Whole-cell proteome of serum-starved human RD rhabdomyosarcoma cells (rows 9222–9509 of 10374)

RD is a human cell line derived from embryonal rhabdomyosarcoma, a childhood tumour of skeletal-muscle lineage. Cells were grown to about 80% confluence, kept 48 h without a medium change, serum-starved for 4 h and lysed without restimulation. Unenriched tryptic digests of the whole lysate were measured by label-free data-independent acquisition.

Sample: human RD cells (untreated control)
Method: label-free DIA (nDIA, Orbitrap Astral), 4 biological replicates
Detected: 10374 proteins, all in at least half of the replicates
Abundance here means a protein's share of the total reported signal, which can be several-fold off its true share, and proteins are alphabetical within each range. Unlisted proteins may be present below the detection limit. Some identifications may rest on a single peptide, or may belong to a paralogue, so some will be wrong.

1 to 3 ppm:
ABHD3
ACOT11
ACTN3
AGT
AK4P3
AKAP6
AKAP7
AKIP1
AMER1
ANAPC13
ANKRD10
ANKRD13B
ANKS3
APOL6
AR
ARHGAP22
ARSD
ARSL
ASB7
ASB8
ASPHD2
B3GALT5
B3GNTL1
B4GALT4
BCL2
BTBD19
C1orf216
C5orf34
CACNB2
CACNB3
CCDC102B
CCNQ
CDT1
CELSR2
CEP152
CHKB
CHRNA9
CILK1
CLGN
CNTROB
COA8
CPXM1
CSDC2
CTDSP2
CTDSPL
CTSF
CYB5D2
CYP2J2
DCAF12
DCBLD1
DEPDC1
DEPDC1B
DIRAS1
DIRAS3
DIXDC1
DKK3
DUSP10
DUSP19
E2F8
EFCAB2
EFNA5
ELFN1
ELK3
ELOVL6
EMILIN3
ENOX2
ENTPD7
EPHA4
ERCC6L2
ERCC8
ETV5
EVC2
FAM117A
FAM185A
FAM199X
FBXL7
FEM1A
FLT1
FOXC1
FOXJ2
FURIN
GAL
GALNT16
GCH1
GGACT
GINM1
GLMP
GPRC5B
GREB1
HBP1
HECA
HEG1
HMSD
HORMAD1
HOXA10
HOXA11
HOXB8
HOXD3
HROB
HTR2B
HYAL2
IDS
IL13RA1
IMMP2L
INAFM2
ING4
INPP5E
IPMK
IPPK
IQCE
ISL1
ISL2
ITPKA
JAG1
JOSD1
KBTBD6
KCNN4
KDM6B
KIAA1586
KICS2
KLF13
KLHL13
LCORL
LHFPL6
LRFN3
LRP4
LRRC32
LTBP4
LTBR
MAP3K12
MB
MBLAC1
MBP
MCRIP2
MDM1
MEGF9
METTL22
METTL6
MFAP4
MIIP
MPHOSPH9
MRNIP
MSANTD3
MSANTD4
MTF1
MYNN
NAT9
NEGR1
NEIL3
NFKBIE
NLGN2
NOS1AP
NSUN7
PABIR2
PABPC5
PACSIN1
PATJ
PDE9A
PDZRN3
PER1
PET117
PEX5L
PEX7
PGAP4
PHOSPHO2
PICK1
PIGL
PIK3IP1
PLEK
PLEKHM3
PPARD
PPM1E
PRDM11
PTP4A1
PTPDC1
PTPN13
PTPRU
PUSL1
PWWP3B
RASSF1
RBM43
RDH12
REEP2
RHOF
RNF11
RNF121
RNF135
RNF168
RNF217
RPGR
RPS6KA6
RUBCN
RUSC2
RWDD2A
RYR1
SAP30L
SDCCAG8
SDHAF1
SEL1L3
SEMA4D
SEMA4F
SEMA4G
SEMA6A
SFXN5
SGPP1
SIK1B
SLC25A42
SLC29A2
SLC2A13
SLC35A5
SLC38A9
SLC39A13
SLC41A3
SLC43A1
SLC4A11
SMIM11
SMIM15
SMIM26
SMO
SOBP
SOCS1
SOX12
SOX6
SRCIN1
STARD5
STK16
STRADB
SULF2
SUPT3H
TAFAZZIN
TBCCD1
TBL1Y
TBR1
TFDP2
TFDP3
THAP9
TIGD5
TMEM120B
TMEM127
TMEM161B
TMEM219
TMEM268
TMEM62
TMEM94
TNFRSF1B
TRAK1
TRIM54
TRIM55
TRMT44
TTC31
TTLL7
ULBP2
USP35
USP51
VGLL1
XIRP2
ZBED4
ZBTB14
ZBTB5
ZFP64
ZGRF1
ZKSCAN4
ZNF100
ZNF14
ZNF227
ZNF239
ZNF324
ZNF341
ZNF426
ZNF430
ZNF436
ZNF443
ZNF445
ZNF480
ZNF486
ZNF506
ZNF561
ZNF562
ZNF627
ZNF669
ZNF670
ZNF672
ZNF761
ZNF773
ZNF777
ZNF90
ZRANB1
ZXDC